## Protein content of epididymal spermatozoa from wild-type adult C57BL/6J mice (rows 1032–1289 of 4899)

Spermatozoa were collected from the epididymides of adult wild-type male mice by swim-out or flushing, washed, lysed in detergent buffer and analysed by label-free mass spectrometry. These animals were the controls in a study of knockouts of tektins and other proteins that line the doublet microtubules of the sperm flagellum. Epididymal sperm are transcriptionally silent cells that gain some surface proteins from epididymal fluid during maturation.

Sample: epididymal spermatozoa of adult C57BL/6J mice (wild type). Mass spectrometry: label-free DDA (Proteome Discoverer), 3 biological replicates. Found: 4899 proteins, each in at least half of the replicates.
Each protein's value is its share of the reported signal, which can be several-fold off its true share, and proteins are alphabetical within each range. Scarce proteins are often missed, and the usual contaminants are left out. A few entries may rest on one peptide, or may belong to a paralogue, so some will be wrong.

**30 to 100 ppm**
  Abcc12 ATP-binding cassette sub-family C member 12 [Q80WJ6]
  Acaa1a 3-ketoacyl-CoA thiolase A, peroxisomal [Q921H8]
  Acaa2 3-ketoacyl-CoA thiolase, mitochondrial [Q8BWT1]
  Acad8 Acyl-Coenzyme A dehydrogenase family, member 8 [A0A0R4J0P1]
  Acot2 Acyl-coenzyme A thioesterase 2, mitochondrial [Q9QYR9]
  Acp6 Lysophosphatidic acid phosphatase type 6 [Q8BP40]
  Actl7a Actin-like protein 7A [Q9QY84]
  Actn1 Actinin, alpha 1 [A1BN54]
  Adrm1 Proteasomal ubiquitin receptor ADRM1 [Q9JKV1]
  Afg3l1 Mitochondrial inner membrane m-AAA protease component AFG3L1 [Q920A7]
  Aimp1 Aminoacyl tRNA synthetase complex-interacting multifunctional protein 1 [Q3UZG4]
  Ak3 GTP:AMP phosphotransferase AK3, mitochondrial [Q9WTP7]
  Akap12 A kinase (PRKA) anchor protein (Gravin) 12, isoform CRA_a [A0A668KLD3]
  Akap3 A-kinase anchor protein 3 [O88987]
  Akr1c19 Aldo-keto reductase family 1, member C19 [G3X9Y6]
  Aldh4a1 Delta-1-pyrroline-5-carboxylate dehydrogenase, mitochondrial [Q8CHT0]
  Ank1 Ankyrin 1, erythroid [E9QNT8]
  Anxa3 Annexin A3 [O35639]
  Anxa7 Annexin A7 [Q07076]
  Ap1g1 AP-1 complex subunit gamma [Q8CBB7]
  Ap2a1 AP-2 complex subunit alpha-1 [P17426]
  Ap2m1 AP-2 complex subunit mu [P84091]
  Arf6 ADP-ribosylation factor 6 [P62331]
  Arfgef1 Brefeldin A-inhibited guanine nucleotide-exchange protein 1 [G3X9K3]
  Armh2 Armadillo-like helical domain containing 2 [A0A286YCZ6]
  Arpc2 Actin-related protein 2/3 complex subunit 2 [Q9CVB6]
  Arpc3 Actin-related protein 2/3 complex subunit 3 [Q9JM76]
  Arrdc5 Arrestin domain-containing protein 5 [Q497K5]
  Atp6v1e1 V-type proton ATPase subunit E 1 [P50518]
  Atp6v1g1 V-type proton ATPase subunit G 1 [Q9CR51]
  B3galt6 Beta-1,3-galactosyltransferase 6 [Q91Z92]
  Bcs1l Mitochondrial chaperone BCS1 [Q9CZP5]
  Bola3 BolA family member 3 [E9Q705]
  Bphl Serine hydrolase BPHL [Q8R164]
  Ca1 Carbonic anhydrase 1 [P13634]
  Cad Carbamoyl-phosphate synthetase 2, aspartate transcarbamylase, and dihydroorotase [E9QAI5]
  Calu Calumenin [O35887]
  Capn1 Calpain-1 catalytic subunit [O35350]
  Capn11 Calpain-11 [Q6J756]
  Catsperg2 Cation channel sperm-associated auxiliary subunit gamma 2 [C6KI89]
  Catsperz Cation channel sperm-associated auxiliary subunit zeta [Q9CQP8]
  Cavin1 Caveolae-associated protein 1 [O54724]
  Cbr3 Carbonyl reductase [NADPH] 3 [Q8K354]
  Ccdc136 Coiled-coil domain containing 136 [F6VCV9]
  Ccdc27 Coiled-coil domain-containing protein 27 [Q3V036]
  Ccdc40 Coiled-coil domain containing 40 [A0A494BAF9]
  Ccdc62 Coiled-coil domain-containing protein 62 [E9PVD1]
  Cct6b T-complex protein 1 subunit zeta-2 [Q61390]
  Cct8l1 Chaperonin containing TCP1 subunit 8-like 1 [Q80YT3]
  Cd36 Platelet glycoprotein 4 [Q08857]
  Cdh1 Cadherin-1 [A0A0R4IZW5]
  Cfap43 Cilia- and flagella-associated protein 43 [E9Q7R9]
  Chit1 Chitotriosidase-1 [Q9D7Q1]
  Chpf Chondroitin sulfate synthase 2 [Q6IQX7]
  Cimip1 Ciliary microtubule inner protein 1 [Q9DA42]
  Clpx Caseinolytic mitochondrial matrix peptidase chaperone subunit [Q6P8N8]
  Copa Coatomer subunit alpha [Q8CIE6]
  Cops3 COP9 signalosome complex subunit 3 [O88543]
  Cops4 COP9 signalosome complex subunit 4 [O88544]
  Cox7c Cytochrome c oxidase subunit 7C, mitochondrial [P17665]
  Ctps1 CTP synthase 1 [P70698]
  Cyb5r2 NADH-cytochrome b5 reductase 2 [Q3KNK3]
  Cyp4a12a Cytochrome P450 4A12A [Q91WL5]
  Czib CXXC motif containing zinc binding protein [Q8BHG2]
  Defb11 Beta-defensin 11 [Q8R2I7]
  Defb30 Beta-defensin [D3YYK2]
  Defb9 Beta-defensin 9 [Q8R2I6]
  Dhrs7b Dehydrogenase/reductase SDR family member 7B [Q99J47]
  Dnai4 Dynein axonemal intermediate chain 4 [E9PYY5]
  Dnaja1 DnaJ homolog subfamily A member 1 [P63037]
  Dnaja2 DnaJ homolog subfamily A member 2 [Q9QYJ0]
  Dnajc11 DnaJ homolog subfamily C member 11 [Q5U458]
  Dpp4 Dipeptidyl peptidase 4 [P28843]
  Dpy19l1 Protein C-mannosyl-transferase DPY19L1 [A6X919]
  Ech1 Delta(3,5)-Delta(2,4)-dienoyl-CoA isomerase, mitochondrial [O35459]
  Efhc1 EF-hand domain (C-terminal) containing 1 [B2CKC6]
  Efhc2 EF-hand domain-containing family member C2 [Q9D485]
  Eif3b Eukaryotic translation initiation factor 3 subunit B [Q8JZQ9]
  Eloc Elongin-C [P83940]
  Emb Embigin [P21995]
  Eml2 Echinoderm microtubule-associated protein-like 2 [Q7TNG5]
  Eno4 Enolase 4 [A0A0J9YUP0]
  Fads2 Acyl-CoA 6-desaturase [Q9Z0R9]
  Fahd1 Oxaloacetate tautomerase FAHD1, mitochondrial [Q8R0F8]
  Fam3d Protein FAM3D [P97805]
  Fdxr NADPH:adrenodoxin oxidoreductase, mitochondrial [Q61578]
  Fkbp1a Peptidyl-prolyl cis-trans isomerase FKBP1A [P26883]
  Flad1 FAD synthase [Q8R123]
  Fmo2 Dimethylaniline monooxygenase [N-oxide-forming] 2 [Q8K2I3]
  Fn1 Fibronectin [A0A087WS56]
  Fsip2l Fibrous sheath-interacting protein 2-like [A2AF73]
  Fth1 Ferritin heavy chain [P09528]
  Gart Trifunctional purine biosynthetic protein adenosine-3 [Q64737]
  Gas8 Dynein regulatory complex subunit 4 [A0A1D5RM05]
  Gc Vitamin D-binding protein [P21614]
  Gclc Glutamate--cysteine ligase catalytic subunit [P97494]
  Gdi1 Rab GDP dissociation inhibitor alpha [P50396]
  Ggct Gamma-glutamylcyclotransferase [Q9D7X8]
  Ggh Gamma-glutamyl hydrolase [Q9Z0L8]
  Glb1l2 Beta-galactosidase [A0A0R4J0L1]
  Gldc Glycine dehydrogenase (decarboxylating), mitochondrial [Q91W43]
  Glg1 Golgi apparatus protein 1 [F8WHM5]
  Glipr1l3 GLI pathogenesis-related 1 like 3 [A0A1W2P7V2]
  Glyctk Glycerate kinase [A0A0R4J1H2]
  Gmfb Glia maturation factor beta [Q9CQI3]
  Golga4 Golgin subfamily A member 4 [Q91VW5]
  Gps1 COP9 signalosome complex subunit 1 [Q99LD4]
  Gspt1 Eukaryotic peptide chain release factor GTP-binding subunit ERF3A [Q8R050]
  Gzmn Granzyme N [Q920S1]
  Hacd3 Very-long-chain (3R)-3-hydroxyacyl-CoA dehydratase 3 [Q8K2C9]
  Hexa Beta-hexosaminidase subunit alpha [P29416]
  Hnrnpf Heterogeneous nuclear ribonucleoprotein F [Q9Z2X1]
  Hnrnpk Heterogeneous nuclear ribonucleoprotein K [P61979]
  Hnrnpm Heterogeneous nuclear ribonucleoprotein M [Q9D0E1]
  Hsd17b11 Estradiol 17-beta-dehydrogenase 11 [Q9EQ06]
  Hspb9 Heat shock protein, alpha-crystallin-related, B9 [G3UWB9]
  Htra1 Serine protease HTRA1 [Q9R118]
  Hydin Hydrocephalus-inducing protein [Q80W93]
  Iah1 Isoamyl acetate-hydrolyzing esterase 1 homolog [Q9DB29]
  Iba57 Iron-sulfur cluster assembly factor IBA57, mitochondrial [Q8CAK1]
  Idh2 Isocitrate dehydrogenase [NADP], mitochondrial [P54071]
  Idi1 Isopentenyl-diphosphate Delta-isomerase 1 [P58044]
  Inpp5a inositol-polyphosphate 5-phosphatase [Q3TZT4]
  Ipo4 Importin-4 [Q8VI75]
  Iqgap2 Ras GTPase-activating-like protein IQGAP2 [Q3UQ44]
  Isyna1 Inositol-3-phosphate synthase 1 [Q9JHU9]
  Ivd Isovaleryl-CoA dehydrogenase, mitochondrial [Q9JHI5]
  Kdsr 3-ketodihydrosphingosine reductase [Q6GV12]
  Kif5b Kinesin-1 heavy chain [Q61768]
  Kpnb1 Importin subunit beta-1 [P70168]
  Lancl1 Glutathione S-transferase LANCL1 [O89112]
  Lcn12 Epididymal-specific lipocalin-12 [Q6JVL5]
  Lins1 Protein Lines homolog 1 [Q3U1D0]
  Lman1 Protein ERGIC-53 [Q9D0F3]
  Ly6k Lymphocyte antigen 6K [Q9CWP4]
  Macroh2a1 Core histone macro-H2A.1 [Q9QZQ8]
  Magea14 1700080O16Rik protein [Q9D9G4]
  Maoa Amine oxidase [flavin-containing] A [Q64133]
  Mapre1 Microtubule-associated protein RP/EB family member 1 [Q61166]
  Mns1 Meiosis-specific nuclear structural protein 1 [Q61884]
  Mri1 Methylthioribose-1-phosphate isomerase [Q9CQT1]
  Mroh4 Maestro heat-like repeat family member 4 [G3X8W1]
  Mtfp1 Mitochondrial fission process protein 1 [Q9CRB8]
  Mthfd1 C-1-tetrahydrofolate synthase, cytoplasmic [Q922D8]
  Mug1 Murinoglobulin-1 [P28665]
  Mvp Major vault protein [E9Q3X0]
  Myl12a Myosin, light chain 12A, regulatory, non-sarcomeric [Q6ZWQ9]
  Myl6 Myosin, light polypeptide 6, alkali, smooth muscle and non-muscle [A0A1W2P6F6]
  Nadk2 NAD(+) kinase [A0A7P0A156]
  Nans N-acetylneuraminate-9-phosphate synthase [Q99J77]
  Napa Alpha-soluble NSF attachment protein [Q9DB05]
  Nars1 Asparagine--tRNA ligase, cytoplasmic [Q8BP47]
  Ndufa3 NADH dehydrogenase [ubiquinone] 1 alpha subcomplex subunit 3 [Q9CQ91]
  Ndufs7 NADH dehydrogenase [ubiquinone] iron-sulfur protein 7, mitochondrial [Q9DC70]
  Nqo2 Ribosyldihydronicotinamide dehydrogenase [quinone] [Q9JI75]
  Nrdc Nardilysin [Q8BHG1]
  Nsdhl Sterol-4-alpha-carboxylate 3-dehydrogenase, decarboxylating [Q9R1J0]
  Nucb1 Nucleobindin-1 [Q02819]
  Nudc Nuclear migration protein nudC [O35685]
  Nudt16l2 U8 snoRNA-decapping enzyme [E9Q9G1]
  Nup155 Nuclear pore complex protein Nup155 [Q99P88]
  Pabpc1 Polyadenylate-binding protein 1 [P29341]
  Pafah1b3 Platelet-activating factor acetylhydrolase IB subunit alpha1 [Q61205]
  Pcca Propionyl-CoA carboxylase alpha chain, mitochondrial [Q91ZA3]
  Pck2 phosphoenolpyruvate carboxykinase (GTP) [A0A0R4J0G0]
  Pdilt Protein disulfide-isomerase-like protein of the testis [Q9DAN1]
  Pdpk1 3-phosphoinositide-dependent protein kinase 1 [Q9Z2A0]
  Pdxk Pyridoxal kinase [Q8K183]
  Pgap1 GPI inositol-deacylase [Q3UUQ7]
  Pgghg Protein-glucosylgalactosylhydroxylysine glucosidase [Q8BP56]
  Pgs1 CDP-diacylglycerol--glycerol-3-phosphate 3-phosphatidyltransferase, mitochondrial [Q8BHF7]
  Ppif Peptidyl-prolyl cis-trans isomerase F, mitochondrial [Q99KR7]
  Prdx3 Thioredoxin-dependent peroxide reductase, mitochondrial [P20108]
  Prss52 Serine protease 52 [Q9D9M0]
  Psap Prosaposin [Q8BFQ1]
  Psph Phosphoserine phosphatase [Q99LS3]
  Q91V76 Ester hydrolase C11orf54 homolog
  Qdpr Dihydropteridine reductase [Q8BVI4]
  Qrich2 Glutamine rich 2 [A0A140LIY9]
  Rab10 Ras-related protein Rab-10 [P61027]
  Rab1b Ras-related protein Rab-1B [Q9D1G1]
  Rab4b Ras-related protein Rab-4B [Q91ZR1]
  Rab7a Ras-related protein Rab-7a [P51150]
  Rab8a Ras-related protein Rab-8A [P55258]
  Rabep2 Rab GTPase-binding effector protein 2 [Q91WG2]
  Rad23b UV excision repair protein RAD23 homolog B [P54728]
  Rap1a Ras-related protein Rap-1A [P62835]
  Rbbp9 Serine hydrolase RBBP9 [O88851]
  Rdh11 Retinol dehydrogenase 11 [Q9R1R8]
  Reep6 Receptor expression-enhancing protein 6 [Q9JM62]
  Rexo2 Oligoribonuclease, mitochondrial [Q9D8S4]
  Rft1 Man(5)GlcNAc(2)-PP-dolichol translocation protein RFT1 [Q8C3B8]
  Riok3 Serine/threonine-protein kinase RIO3 [Q9DBU3]
  Rmdn1 Regulator of microtubule dynamics protein 1 [Q9DCV4]
  Rnase9 Inactive ribonuclease-like protein 9 [P60154]
  Rnpep Aminopeptidase B [Q8VCT3]
  Rpia Ribose-5-phosphate isomerase [P47968]
  Rpl11 Large ribosomal subunit protein uL5 [Q9CXW4]
  Rpl14 Large ribosomal subunit protein eL14 [Q9CR57]
  Rpl18 Ribosomal protein L18 [A0A1B0GQU8]
  Rpl22 Large ribosomal subunit protein eL22 [P67984]
  Rpl23a Large ribosomal subunit protein uL23 [P62751]
  Rpl27 Large ribosomal subunit protein eL27 [P61358]
  Rps13 Small ribosomal subunit protein uS15 [Q921R2]
  Rps17 Small ribosomal subunit protein eS17 [P63276]
  Rps21 Small ribosomal subunit protein eS21 [Q9CQR2]
  Rras Ras-related protein R-Ras [P10833]
  Rsph14 Radial spoke head homolog 14 (Chlamydomonas) [E9PWZ8]
  Sar1b Small COPII coat GTPase SAR1B [Q9CQC9]
  Sbno1 Sbno1 protein [B2RRI2]
  Sdhc Succinate dehydrogenase cytochrome b560 subunit, mitochondrial [Q9CZB0]
  Sec23ip Sec23 interacting protein [G3X928]
  Sephs2 Selenide, water dikinase 2 [P97364]
  Sgta Small glutamine-rich tetratricopeptide repeat-containing protein alpha [Q8BJU0]
  Skic2 Superkiller complex protein 2 [Q6NZR5]
  Slc25a54 Solute carrier family 25, member 54 [B1AUS6]
  Slc26a8 Solute carrier family 26, member 8 [A0A3B2WCZ8]
  Slc3a2 Amino acid transporter heavy chain SLC3A2 [P10852]
  Slc8a2 Sodium/calcium exchanger 2 [Q8K596]
  Snd1 Staphylococcal nuclease domain-containing protein 1 [Q78PY7]
  Snx5 Sorting nexin-5 [Q9D8U8]
  Spata20 Spermatogenesis-associated protein 20 [Q80YT5]
  Spcs2 Signal peptidase complex subunit 2 [Q9CYN2]
  Spef2 Sperm flagellar protein 2 [Q8C9J3]
  Spint4 Kunitz-type protease inhibitor 4 [Q9D263]
  Spmap2l Sperm microtubule associated protein 2-like [Q9DA15]
  Spmip8 Sperm microtubule inner protein 8 [Q6IMH0]
  Sptbn1 Spectrin beta chain, non-erythrocytic 1 [Q62261]
  Srpk2 non-specific serine/threonine protein kinase [A0A0R4J124]
  Stard10 START domain-containing protein 10 [Q9JMD3]
  Tex55 Testis-specific expressed protein 55 [A6X8Z9]
  Tfam Transcription factor A, mitochondrial [P40630]
  Timm50 Mitochondrial import inner membrane translocase subunit TIM50 [Q9D880]
  Tmed4 Transmembrane emp24 domain-containing protein 4 [Q8R1V4]
  Tollip Toll-interacting protein [Q9QZ06]
  Tpm1 Tropomyosin 1, alpha [E9Q448]
  Tpm3-rs7 Tropomyosin 3, related sequence 7 [D3Z2H9]
  Ttc38 Tetratricopeptide repeat protein 38 [A3KMP2]
  Ttc39d Tetratricopeptide repeat domain 39D [Q0VF76]
  Ttr Transthyretin [P07309]
  Tuba1c Tubulin alpha-1C chain [P68373]
  Tubb5 Tubulin beta-5 chain [P99024]
  Twf1 Twinfilin-1 [Q91YR1]
  Txn2 Thioredoxin 2 [G3UZY2]
  Txnl1 Thioredoxin-like 1 [A0A498WGD8]
  Uba3 NEDD8-activating enzyme E1 catalytic subunit [Q3TL72]
  Uba6 Ubiquitin-like modifier-activating enzyme 6 [Q8C7R4]
  Ube2d2 Ubiquitin-conjugating enzyme E2 D2 [P62838]
  Ube2m NEDD8-conjugating enzyme Ubc12 [P61082]
  Ube3a Ubiquitin-protein ligase E3A [O08759]
  Ubtd2 Ubiquitin domain-containing protein 2 [Q6PGH0]
  Ubxn11 UBX domain-containing protein 11 [Q9D572]
  Ubxn6 UBX domain-containing protein 6 [Q99PL6]
  Usp14 Ubiquitin carboxyl-terminal hydrolase 14 [Q9JMA1]
  Washc4 WASH complex subunit 4 [Q3UMB9]
  Wdr77 Methylosome protein WDR77 [Q99J09]
  Xpo7 Exportin 7 [E9PUW7]
  Zfp560 Zinc finger protein 560 [Q3URI6]